Title: sly-1 (SLY1 homolog) in Caenorhabditis elegans

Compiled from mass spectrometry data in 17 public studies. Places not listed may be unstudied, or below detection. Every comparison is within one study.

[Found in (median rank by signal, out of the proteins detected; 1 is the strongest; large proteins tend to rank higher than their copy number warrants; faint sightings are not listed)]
- young adult: #1200 of 5200 (2 studies, 940 to 1400)
- whole animal: #1500 of 5000 (3 studies, 1200 to 1800)
- whole organism: #1500 of 4500 (5 studies, 830 to 2000)
- embryo: #1000 of 1900 (1 study)
- intestine: #1500 of 2100 (1 study)
- gonad: #1700 of 2700 (1 study)
- whole body: #2500 of 5100 (3 studies, 2200 to 2700)

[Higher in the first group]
- single whole adult Caenorhabditis elegans worms | adult day 10 vs adult day 1 | 2.1× (n=10)
- single whole adult Caenorhabditis elegans worms | adult day 5 vs adult day 1 | 1.8× (n=11)
- insoluble fraction of lysate from non-synchronized hsp-17 deletion Caenorhabditis elegans heated at 37 °C | added Sip1 vs no added chaperone | 2× (n=4)

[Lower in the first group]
- soluble fraction of lysate from non-synchronized hsp-17 deletion Caenorhabditis elegans heated at 37 °C | added Sip1 vs no added chaperone | 2.2× (n=4)

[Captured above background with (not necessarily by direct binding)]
- streptavidin pull-downs from Caenorhabditis elegans worms | UFD-3 TurboID pull-down vs no TurboID control | 4.2× (n=3)
- antiserum co-immunoprecipitations from lysate of mixed-stage Caenorhabditis elegans worms | Hsp16.2 pull-down vs pre-immune serum control, at 37 °C | 2.9× (n=3)

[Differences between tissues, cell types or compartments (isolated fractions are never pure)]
- Caenorhabditis elegans | gonad vs intestine, single-worm tissue | 4× lower (n=6)
- Caenorhabditis elegans | gonad vs intestine, tissue pooled from five worms | 2.3× lower (n=4)